Title: At5g34940 – Heparanase-like protein 3 in Arabidopsis thaliana

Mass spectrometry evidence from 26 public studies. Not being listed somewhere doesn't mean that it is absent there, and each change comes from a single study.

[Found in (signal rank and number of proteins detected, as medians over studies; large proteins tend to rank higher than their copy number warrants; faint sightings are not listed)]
seed | rank 640 of 1400 (3 studies, 540 to 960)
dry seed | rank 1200 of 2800 (1 study)
whole plant | rank 2800 of 10000 (1 study)
leaf | rank 1800 of 4300 (1 study)
seedling | rank 2600 of 5000 (7 studies, 1000 to 2700)
shoot | rank 3200 of 6000 (3 studies, 3100 to 4000)
leaf epidermis | rank 2500 of 3700 (1 study)
root | rank 3600 of 7100 (4 studies, 1700 to 5000)

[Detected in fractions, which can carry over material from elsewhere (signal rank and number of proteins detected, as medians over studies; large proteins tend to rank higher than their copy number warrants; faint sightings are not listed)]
leaf, apoplastic fluid | rank 220 of 1300 (1 study)
rosette, apoplast | rank 170 of 780 (1 study)
leaf apoplast, apoplastic fluid | rank 250 of 1400 (2 studies, 180 to 320)
leaf apoplast, apoplastic fluid (Arabidopsis thaliana with Albugo laibachii) | rank 330 of 2000 (1 study)
leaf apoplast, apoplastic fluid (Arabidopsis thaliana with Albugo candida) | rank 420 of 2000 (1 study)
hypocotyl, cytosol | rank 690 of 2900 (1 study)
seed, monosomes | rank 1200 of 6300 (1 study)

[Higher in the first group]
Cvi-0 vs Col-0, imbibed seeds, monosomal fraction [seeds of Arabidopsis thaliana accession Cvi-0 vs seeds of Arabidopsis thaliana accession Col-0]: 2.1× (n=3)
carbon starvation vs control with carbon [Arabidopsis thaliana Col-0 plants]: 2.1× (n=4)
nitrogen starvation vs control with nitrogen, in atg8 nine-gene mutant [Arabidopsis thaliana plants]: 4.1× (n=4)

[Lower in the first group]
48 h phosphate resupply vs continued phosphate starvation [shoots of Arabidopsis thaliana seedlings]: 2× (n=4)